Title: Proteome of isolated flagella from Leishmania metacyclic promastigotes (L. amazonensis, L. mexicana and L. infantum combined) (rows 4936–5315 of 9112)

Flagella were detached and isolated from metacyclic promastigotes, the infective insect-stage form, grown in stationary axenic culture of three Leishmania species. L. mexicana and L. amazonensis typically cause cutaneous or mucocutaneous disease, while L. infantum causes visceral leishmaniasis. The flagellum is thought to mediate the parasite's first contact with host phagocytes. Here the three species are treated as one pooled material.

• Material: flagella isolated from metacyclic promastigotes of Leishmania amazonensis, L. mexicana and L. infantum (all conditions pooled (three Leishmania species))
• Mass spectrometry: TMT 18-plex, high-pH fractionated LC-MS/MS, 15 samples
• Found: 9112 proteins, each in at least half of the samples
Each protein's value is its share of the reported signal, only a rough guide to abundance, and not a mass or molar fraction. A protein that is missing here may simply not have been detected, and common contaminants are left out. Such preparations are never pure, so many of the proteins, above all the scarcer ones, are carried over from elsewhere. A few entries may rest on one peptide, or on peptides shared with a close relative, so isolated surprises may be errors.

Gene	Description	Abundance (ppm)
LMXM_06_0990	Uncharacterized protein	18
LMXM_28_2930	Putative sodium/sulphate symporter	18
LMXM_32_2360	Uncharacterized protein	18
LMXM_19_0170	Membrane-associated protein	18
LMXM_09_0990	Chorein N-terminal domain-containing protein	18
CUR178_04293	5-demethoxyubiquinone hydroxylase, mitochondrial	18
LMXM_08_29_1860	Fungal lipase-like domain-containing protein	18
LINJ_35_4600	Uncharacterized protein	18
LSCM4_00797	Uncharacterized protein	18
LMXM_18_1460	Uncharacterized protein	18
LMXM_08_29_2780	Mitochondrial carrier protein-like protein	18
LINJ_09_1180	Mitochondrial RNA binding protein 2	18
LMXM_27_0310	TATA-binding protein interacting (TIP20) domain-containing protein	18
LgM4147LRVhigh.20.00911.00740	Dynein heavy chain, putative	18
LMXM_30_1180	Cytochrome b5 heme-binding domain-containing protein	18
LtaPh_2607700	Asparagine synthetase a, putative	18
LMXM_16_1015	Stealth protein CR3 conserved region 3 domain-containing protein	18
LMXM_26_2520	J domain-containing protein	18
LMXM_25_0430	U3 small nucleolar RNA-associated protein 13 C-terminal domain-containing protein	18
LMXM_33_3060	Mitochondrial carrier protein-like protein	18
LMXM_29_0220	RanBP2-type domain-containing protein	17
LMXM_06_0350	NAD(P)-dependent steroid dehydrogenase-like protein	17
LMXM_33_0130	Malate dehydrogenase	17
JIQ42_00989	Kinetoplastid membrane protein-11	17
LSCM4_03727	RRM domain-containing protein	17
CGC20_23310	Uncharacterized protein	17
LINF_280010700	Leishmanolysin	17
LMXM_31_2350	Nucleoporin NSP1-like C-terminal domain-containing protein	17
LINJ_25_1660	Cilia- and flagella-associated protein 251	17
LdCL_360048900	HslVU complex proteolytic subunit, threonine peptidase, Clan T(1), family T1B	17
LMXM_34_4950	C3H1-type domain-containing protein	17
LMXM_33_3010	Rhodanese domain-containing protein	17
LMJF_14_0120	Uncharacterized protein	17
LDHU3_35.4480	Putative_death-receptor_fusion_protein_(DUF2428)_ putative/Pfam:PF10350	17
LDHU3_30.0710	Hypothetical_protein_conserved	17
LINF_330041300	Hypothetical_protein_-_conserved	17
LMXM_26_2480	CDP-diacylglycerol--inositol 3-phosphatidyltransferase	17
LMXM_31_0710	Mut7-C RNAse domain-containing protein	17
LMXM_13_0740	Anoctamin transmembrane domain-containing protein	17
LMJF_30_0970	Putative p22 protein	17
LMJF_16_0550	Putative OMPDCase-OPRTase	17
LMXM_22_0010	CLN3 protein	17
LSCM1_06954	Cyclic nucleotide-binding domain-containing protein	17
LMXM_36_2560	Uncharacterized protein	17
LMXM_23_1260	Uncharacterized protein	17
LMXM_30_2655	Uncharacterized protein	17
LBRM2904_34.4340	Hypothetical_protein	17
LMXM_23_1050	Small hydrophilic endoplasmic reticulum-associated protein (Sherp)	17
LINF_070008400	Hypothetical_protein_-_conserved	17
LMXM_33_1510	Uncharacterized protein	17
LMXM_34_0260	Putative GTP-ase activating protein	17
CGC21_35160	TPR repeat family protein	17
LMXM_22_0190	RING-type domain-containing protein	17
CGC21_30400	Phosphatidylinositol 3-and 4-kinase family protein	17
LMXM_31_0220	VASt domain-containing protein	17
LMXM_04_0420	Tetratricopeptide SHNi-TPR domain-containing protein	17
LMXM_24_2320	mitogen-activated protein kinase kinase	17
LMXM_29_1900	Uncharacterized protein	17
LBRM2904_20.4730	FHA_domain/BRCA1_C_Terminus_(BRCT)_domain_contain ing_protein	17
LMJF_16_0970	Uncharacterized protein	17
LMXM_15_1000	60S ribosomal protein L6	17
LDBPK_341770	Regulator of chromosome condensation (RCC1) repeat family protein	17
LMXM_15_0810	Peroxisomal membrane protein PEX16	17
LinJ_34_4370	Amastin-like surface protein, putative	17
LMXM_28_0170	Putative phopshatase	17
LMXM_12_1240	RING-type domain-containing protein	17
LSCM1_07128	Uncharacterized protein	17
LMXM_30_1930	tRNA-dihydrouridine(16/17) synthase	17
LDHU3_24.1370	Actin-interacting_protein-like_protein/GeneDB:Lmj F.24.1130	17
LMXM_08_0930	non-specific serine/threonine protein kinase	17
LMXM_08_0290	Superoxide dismutase	17
LMXM_33_4080	J domain-containing protein	17
LINF_100013000	Hypothetical_protein_-_conserved	17
LMXM_18_0790	Putative DNA-directed RNA polymerase II	17
CGC20_31620	PPIase cyclophilin-type domain-containing protein	17
LMXM_24_0590	Uncharacterized protein	17
LMXM_20_0690	Uncharacterized protein	17
LdCL_340015600	Amastin-like protein	17
LSCM1_00721	Prolyl endopeptidase	17
LINF_180008000	Hypothetical_protein_-_conserved	17
LMXM_15_0190	Cytochrome b5 heme-binding domain-containing protein	17
LtaPh_3034700	Protein mkt1	17
LmxM_30_0450a_1	Amastin-like protein	17
LINF_210025800	Ubiquitin-2_like_Rad60_SUMO-like_-_putative	17
LMXM_34_1290	Uncharacterized protein	17
LMXM_10_1280	Glycosyl hydrolase-like protein	17
LMXM_32_1810	Uncharacterized protein	17
LMXM_33_2940	Uncharacterized protein	17
LMXM_08_0440	Non-specific serine/threonine protein kinase	17
LMXM_30_2820	Maf1 regulator	17
LMJF_14_0080	Tim44-like domain-containing protein	17
LtaPh_2911200	Kinesin, putative	17
LMXM_08_29_0070	Putative syntaxin	17
CGC21_37190	Hypothetical_protein_conserved	17
LMJF_36_5030	Uncharacterized protein	17
CGC20_7315	Uncharacterized protein	17
LMXM_26_2420	MATH domain-containing protein	17
LMXM_12_0010	Putative translation initiation factor EIF-2b alpha subunit	17
Q9GU32	Alpha tubulin	17
GH5_01298	Uncharacterized protein	17
CGC21_16450	Fatty acyl-CoA reductase	17
LMXM_20_0170	Leucine-rich repeat-containing protein	17
LINF_340011100	Leucine-rich_repeat_protein_-_putative	17
LMXM_31_2120	Uncharacterized protein	17
LMXM_36_1595	Uncharacterized protein	17
LMXM_33_3310	Leucine-rich repeat protein (LRRP)	17
LMXM_10_0530	Uncharacterized protein	17
CGC20_33180	Autophagy-related protein 9	17
LMXM_14_0250	Uncharacterized protein	17
LMXM_28_1910	P21-C-terminal region-binding protein	17
CGC20_16430	Hypothetical_protein_conserved	17
LINJ_35_3070	1-alkyl-2-acetylglycerophosphocholine esterase	17
LdCL_300038600	RNA helicase	17
LPMP_231630	Methyltransferase domain-containing protein	17
GH5_05617	Cation/H+ exchanger domain-containing protein	17
LMXM_05_0600	COG4 transport protein middle alpha-helical bundle domain-containing protein	17
LgM4147LRVhigh.21.00990.00120	Calpain, putative,cysteine peptidase, Clan CA,family C2, putative	17
CGC21_24440	Leucine zipper transcription factor-like protein 1	17
CGC20_27820	Arrestin (Or S-antigen), N-terminal domain family protein	17
LMXM_21_1370	Integral membrane protein	17
LMXM_26_1060	RRM domain-containing protein	17
LSCM1_00167	Proteasome subunit beta	17
LMJF_35_0150	Mitochondrial carrier protein	17
LMXM_16_1385	OTU domain-containing protein	17
LmxM_31_3650_1	3-hydroxyisobutyryl-CoA hydrolase	17
LMJF_16_1550	Uncharacterized protein	17
LMJF_26_0170	Putative 60S ribosomal protein L7	17
LINF_120009900	Hypothetical_protein_-_conserved	17
LMXM_28_1090	ATP-grasp domain-containing protein	17
LINJ_20_1330	Uncharacterized protein	17
LMXM_08_0780	Putative tuzin	16
LMXM_21_1563	Choline dehydrogenase, like protein	16
LMJF_25_1570	ER-Golgi trafficking TRAPP I complex 85 kDa subunit family protein	16
LMXM_09_1100	Uncharacterized protein	16
LMXM_06_1040	Uncharacterized protein	16
LMXM_10_1030	RNA-binding protein-like protein	16
CGC21_13190	IQ calmodulin-binding motif family protein	16
LMXM_21_1210	Thymidine kinase	16
CUR178_00050	Mitochondrial coenzyme A transporter SLC25A42	16
LMXM_36_5480	PSP1 C-terminal domain-containing protein	16
LMJF_36_2260	Guanylate kinase-like protein	16
CGC20_15685	ADP-ribosylation factor family protein	16
CGC20_37125	Voltage-dependent anion-selective channel, putative	16
LMXM_03_0370	GPR1/FUN34/yaaH family	16
LMXM_28_1880	Bms1-type G domain-containing protein	16
LMXM_32_0220	Uncharacterized protein	16
JIQ42_08455	AMP-dependent synthetase/ligase domain-containing protein	16
LMXM_13_1150	PNPLA domain-containing protein	16
LMXM_11_0260	Phosphoenolpyruvate carboxykinase (ATP)	16
LMXM_32_2910	Present in the outer mitochondrial membrane proteome 22	16
LMXM_33_2570	Flagellar attachment zone protein 1 conserved domain-containing protein	16
LMXM_17_1370	Protein SDA1	16
CUR178_01574	Uncharacterized protein	16
LMXM_27_1370	Protein kinase domain-containing protein	16
CGC21_34605	Mitochondrial RNA binding complex 1 subunit, putative	16
LMXM_30_2700	3'-5' exonuclease domain-containing protein	16
RPL18-A	Large ribosomal subunit protein eL18	16
LMXM_03_0350	Protein kinase domain-containing protein	16
LMXM_34_1140	dolichyl-diphosphooligosaccharide--protein glycotransferase	16
LMXM_33_0260	RIIa domain-containing protein	16
CGC20_5225	Hypothetical_protein_conserved	16
LMXM_29_2330	Uncharacterized protein	16
LMXM_18_0350	ATP12 chaperone protein	16
LMXM_28_1130	Amastin-like protein	16
LSCM4_04764	Ribosomal protein S9	16
LDHU3_29.0590	Hypothetical_protein_conserved	16
LMXM_31_1480	Uncharacterized protein	16
CGC20_21370	Aminotransferase class IV family protein	16
LMXM_28_0060	FIST domain-containing protein	16
LMXM_27_0300	methylmalonyl-CoA mutase	16
LMXM_02_0150	Conserved oligomeric Golgi complex subunit 1	16
LDHU3_24.1730	Uncharacterized protein	16
LMXM_21_0380	Cilia- and flagella-associated protein 20	16
CGC20_5060	Mitochondrial RNA binding complex 1 subunit domain-containing protein	16
CGC21_31955	NUC153 domain-containing protein	16
LMXM_26_0630	Uncharacterized protein	16
LMJF_32_2530	Cyclic nucleotide-binding domain-containing protein	16
LMXM_34_3110	Uncharacterized protein	16
LMXM_33_3220	Phospholipid-transporting ATPase	16
LMJF_25_0350	DUF1308 domain-containing protein	16
LDBPK_353930	Calmodulin-like protein	16
GH5_04747	ENTH domain-containing protein	16
LMXM_30_1060	Uncharacterized protein	16
LMXM_32_2410	Diphthamide synthesis protein	16
LMXM_21_0830	DUF4833 domain-containing protein	16
LMJF_31_1680	Uncharacterized protein	16
LINJ_24_1500	Uncharacterized protein	16
LMXM_06_1160	Cyclosome subunit 5	16
LINF_090013700	Acyl-CoA_binding_protein_-__putative	16
LMXM_24_0700	Hypothetical predicted multi-pass transmembrane protein	16
LMXM_23_1350	Elongator complex protein 3	16
CGC20_1660	Amastin surface glycofamily protein	16
LMXM_34_0920	Uncharacterized protein	16
GH5_06501	JAB1/MPN/MOV34 metalloenzyme domain-containing protein	16
LMXM_30_2630	Serine/threonine-protein phosphatase	16
CGC21_35495	Ama1 protein, putative	16
LMXM_36_1790	Putative exoribonuclease 2	16
LMXM_32_2470	Uncharacterized protein	16
LMXM_06_1000	SET domain-containing protein	16
LINJ_26_2620	Uncharacterized protein	16
LMXM_17_1460	Ferrochelatase-like protein	16
LtaPh_3418400	Transmembrane protein	16
LMXM_02_0540	Uncharacterized protein	16
LMXM_17_1340	Cytidyltransferase-like domain-containing protein	16
CGC21_15930	DNAJ domain protein, putative	16
LMXM_18_0540	Transmembrane protein 135 N-terminal domain-containing protein	16
LMXM_16_1300	Uncharacterized protein	16
LMXM_28_2440	Translation initiation factor eIF2B subunit gamma	16
LtaPh_2620851	Microtubule-associated protein, putative	16
CUR178_05881	CMP-sialic acid transporter	16
CGC20_7995	Hypothetical_protein_conserved	16
LdCL_270011200	Mitochondrial SSU ribosomal protein, putative	16
CGC20_7690	Alpha/beta hydrolase family protein	16
LMXM_25_1910	Uncharacterized protein	16
LSCM1_01264	Polyadenylate-binding protein	16
LtaPh_3329800	Eukaryotic translation initiation factor 5B	16
TDR1	Thiol-dependent reductase 1	16
LSCM1_05977	Squalene monooxygenase	16
LMXM_14_1240	DEK C-terminal domain-containing protein	16
LMXM_26_0480	GPN-loop GTPase 2	16
CGC20_2475	malate dehydrogenase	16
LMJF_33_2920	Uncharacterized protein	16
CGC20_39445	RNA recognition motif family protein	16
LMXM_31_3431	Uncharacterized protein	16
LdCL_300015100	DUF4139 domain-containing protein	16
LMXM_21_0310	Transmembrane protein	16
LtaPh_3204400	Uncharacterized protein	16
LINJ_20_1190	Endo-1,4-beta-xylanase z-like protein	16
LMXM_31_1770	Phosphatidylethanolamine-binding protein	16
LMXM_36_2890	Putative ATP-binding cassette protein	16
LMXM_25_0280	Uncharacterized protein	16
LMXM_27_1530	NADH-ubiquinone oxidoreductase 21kDa subunit N-terminal domain-containing protein	16
LINJ_33_2910	E2 ubiquitin-conjugating enzyme	16
LMXM_28_0260	Uncharacterized protein	16
LDHU3_33.0180	Transcription factor Iwr1 domain-containing protein	16
LINF_060006300	Peptidyl-prolyl cis-trans isomerase	16
CGC20_24295	Kinesin motor domain family protein	16
LMXM_36_1470	Uncharacterized protein	16
CGC21_35100	AMP-binding enzyme family protein	16
LMXM_29_1280	Putative vacuolar assembly protein vps41	16
LMXM_18_1480	NADH:ubiquinone oxidoreductase 78 Kd subunit-like protein	16
LdCL_050016000	Legume-like lectin family, putative	16
LMXM_33_0140	Malate dehydrogenase	16
LINJ_31_2090	Uncharacterized protein	16
CGC20_36405	2OG-Fe(II) oxygenase family protein	16
MKK3	Putative mitogen-activated protein kinase kinase 3	16
LMXM_18_1440	EF-hand domain-containing protein	16
CGC21_21430	tRNA(Phe) 7-[(3-amino-3-carboxypropyl)-4-demethylwyosine(37)-N(4)]-methyltransferase	16
LMXM_16_0340	cholestenol Delta-isomerase	16
A0A0A7M968	Nucleoside hydrolase-like protein	16
LINF_270028100	RNA-binding_protein_-_putative	16
LMXM_05_0360	Probable eukaryotic initiation factor 4A	16
JIQ42_00155	Uncharacterized protein	16
CGC20_19540	Uncharacterized protein	16
CGC20_6140	CAS/CSE protein, C-terminus family protein	16
LINF_340025000	Pyroglutamyl-peptidase_I_(C15_family)	16
LINF_340006100	adenylate kinase	16
LdCL_310037500	Maf1 regulator, putative	16
LdCL_260020900	Glutaredoxin/Glutathione S-transferase, N-terminal domain containing protein, putative	16
LMXM_23_0810	Actin interacting protein-like protein	16
LMXM_31_0300	Leucine-rich repeat protein (LRRP)	16
JIQ42_07718	5'-3' exonuclease	16
LdCL_330014400	Beta tubulin	16
LMXM_10_0945	Archaic translocase of outer membrane 12 kDa subunit	16
LMXM_10_0160	Lebercilin domain-containing protein	16
LMXM_36_3660	Nudix hydrolase-like protein	16
CGC21_32790	Nucleoporin	16
LMXM_30_0590	Putative C-5 sterol desaturase	16
LMXM_24_2140	UBC core domain-containing protein	16
LMXM_30_1610	diphthine methyl ester synthase	16
LMXM_13_0760	C2 domain-containing protein	16
LdCL_310035900	3'-5' exonuclease, putative	16
LINF_350040300	Hypothetical_protein_-_conserved	16
LINJ_28_0590	Uncharacterized protein	16
LDHU3_23.1430	Sucrose-6-phosphate hydrolase	16
CGC20_28590	Protein kinase domain family protein	16
LMXM_24_0400	SET domain-containing protein	16
LMXM_29_2870	BSD domain-containing protein	16
CGC20_26010	WD domain, G-beta repeat family protein	16
CGC21_7305	Ribulose-phosphate 3 epimerase family protein	16
CGC21_19505	Mitogen activated protein kinase, putative	16
LDBPK_231910	V-type proton ATPase subunit a	16
CGC20_21120	Uncharacterized protein	16
CGC20_15055	Hypothetical_protein_conserved	16
LSCM4_06461	Signal recognition particle subunit SRP72	16
LMXM_21_1840	Peroxisomal membrane protein PEX14	16
CGC20_7870	Hypothetical_protein_conserved	16
LMJF_14_1460	Mitochondrial pyruvate carrier	16
LMXM_24_1760	Uncharacterized protein	15
CGC21_31470	Uncharacterized protein	15
GH5_04707	EMG1/NEP1 methyltransferase	15
LMXM_27_0770	Protein kinase domain-containing protein	15
LMJF_32_3150	Uncharacterized protein	15
LPMP_343160	Transport protein particle (TRAPP) subunit, putative	15
LINJ_35_1240	Putative short chain dehydrogenase	15
LDBPK_211190	Programmed_cell_death_protein_2_C-inal_putative_d omain_containing_protein_putative/Pfam:PF04194	15
A1Y2D2	Zeta-crystallin/NADPH-oxidoreductase-like protein	15
LBRM2904_20.3010	NADPH-cytochrome_p450_reductase-like_protein	15
LMXM_30_1960	Tryparedoxin-like protein	15
LMXM_28_2010	Uncharacterized protein	15
CGC20_35105	Hypothetical_protein_conserved	15
CUR178_05647	Orotidine 5'-phosphate decarboxylase domain-containing protein	15
LMJF_19_1050	Uncharacterized protein	15
LMXM_25_1520	Protein kinase domain-containing protein	15
LDHU3_34.1530	Hypothetical_protein_conserved	15
CGC21_5885	Glycosyl hydrolases 32 N-terminal domain family protein	15
LINJ_26_0470	GPN-loop GTPase 2	15
LMXM_22_1380	Protein MAK16 homolog	15
LtaPh_3024300	Uncharacterized protein	15
JIQ42_01756	Cytoplasmic dynein 2 heavy chain 1	15
CUR178_08324	Minichromosome loss protein Mcl1 middle region domain-containing protein	15
LINJ_13_0960	NADH-cytochrome b5 reductase	15
LMXM_33_0150	malate dehydrogenase	15
LMXM_19_0640	Putative extracellular receptor	15
173		15
LMXM_27_1250	Serine-threonine kinase receptor-associated protein	15
CUR178_03869	Uncharacterized protein	15
LMXM_33_2560	Kinesin	15
LMXM_08_29_1460	Uncharacterized protein	15
CGC21_14230	Polyribonucleotide 5'-hydroxyl-kinase Clp1 P-loop domain-containing protein	15
CGC20_33460	Putative integral membrane protein	15
LMXM_24_1060	A-kinase anchor protein 7-like phosphoesterase domain-containing protein	15
LMJF_08_1230	Tubulin beta chain	15
LMXM_14_0320	Putative amino acid permease	15
LMXM_33_3960	HECT domain-containing protein	15
LMXM_01_0030	Kinesin-like protein	15
LINF_330037200	GTP-binding_elongation_factor_tu_family_protein_-_putative	15
LMXM_31_1960	Putative 1-acyl-sn-glycerol-3-phosphateacyltransferase-lik e protein	15
LMXM_09_0250	DNA replication licensing factor MCM4	15
LINJ.12.0880	Uncharacterized protein	15
LMXM_04_0035	Uncharacterized protein	15
LMXM_32_1820	Uncharacterized protein	15
LINF_360022700	Poly-zinc_finger_protein_2_-_putative	15
CUR178_00251	Methyltransferase	15
LMXM_29_1580	PH domain-containing protein	15
LSCM4_02051	EF-hand domain-containing protein	15
LMXM_36_5420	Branchpoint-bridging protein	15
LMXM_21_1565	non-specific serine/threonine protein kinase	15
LMXM_30_1870	Mannosyltransferase-like protein	15
CGC20_35495	Uncharacterized protein	15
LSCM4_07942	Trichohyalin-plectin-homology domain-containing protein	15
JIQ42_08458	AMP-dependent synthetase/ligase domain-containing protein	15
LMXM_36_5390	Putative phosphoribosylpyrophosphate synthetase	15
LMXM_17_0350	tRNA-dihydrouridine(47) synthase	15
CGC20_4910	RNA recognition motif family protein	15
LMXM_24_1000	Uncharacterized protein	15
CGC20_13405	Haloacid dehalogenase-like hydrolase family protein	15
LMXM_13_0520	HMG box domain-containing protein	15
LINF_060019200	CLN3_protein_-_putative	15
LMXM_10_0360	Putative pteridine transporter ft6	15
LMXM_28_1980	Uncharacterized protein	15
LMXM_36_4670	Uncharacterized protein	15
CGC20_9310	Uncharacterized protein	15
LMJF_05_0050	Guanylate cyclase domain-containing protein	15
LMXM_30_0510	J domain-containing protein	15
CGC20_14305	Tubulin tyrosine ligase, putative	15
LMXM_31_2560	Putative GPI transamidase component Tta1	15
LMJF_34_2770	Serine/threonine-protein phosphatase	15
LdCL_340031200	Flagellar attachment zone protein, putative	15
LMXM_34_2750	Uncharacterized protein	15
LdCL_360054300	Uncharacterized protein	15
LinJ_14_1600	Kinesin K39, putative	15
CGC21_14385	Uncharacterized protein	15
LMXM_13_1430	Leucine-rich repeat protein (LRRP)	15
CGC20_34735	Ribosomal L27e family protein	15
CGC21_32570	Protein kinase domain family protein	15
CGC20_39650	CNNM transmembrane domain-containing protein	15
LINF_260008800	Regulator_of_Vps4_activity_in_the_MVB_pathway_-_putative	15
LMXM_31_1650	Serine/threonine-protein phosphatase 2A 55 kDa regulatory subunit B	15
LSCM1_01195	Transmembrane protein	15
LMXM_10_0210	Nucleolar protein 56	15
LdCL_300011000	Spliceosome-associated protein, putative	15
LMJF_02_0700	Cilia- and flagella-associated protein 58 central coiled coil domain-containing protein	15
LMXM_25_1720	Uncharacterized protein	15
LMJF_34_2440	Uncharacterized protein	15
LMXM_36_1020	Uncharacterized protein	15
CGC20_32855	ATPase associated with various cellular activities (AAA) family protein	15
LMXM_26_0550	Galactofuranosyltransferase lpg1-like protein	15
LMXM_23_0543	Putative 5'-3' exonuclease XRNC	15
LINF_180005700	Zinc-finger_of_a_C2HC-type/Double_zinc_ribbon_-_putative	15